**Salmo salar LOC106581002 (Complement C4-B-like) [A0A1S3NRS7]**

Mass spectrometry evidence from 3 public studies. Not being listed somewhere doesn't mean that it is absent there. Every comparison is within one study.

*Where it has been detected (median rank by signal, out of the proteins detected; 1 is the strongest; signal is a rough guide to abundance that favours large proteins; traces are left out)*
• blood plasma: no. 42 of 370 (1 study)
• blood serum: no. 53 of 440 (1 study)
• telencephalon: no. 4700 of 9700 (1 study)
• optic tectum: no. 6400 of 9400 (1 study)
• medulla oblongata: no. 6300 of 9100 (1 study)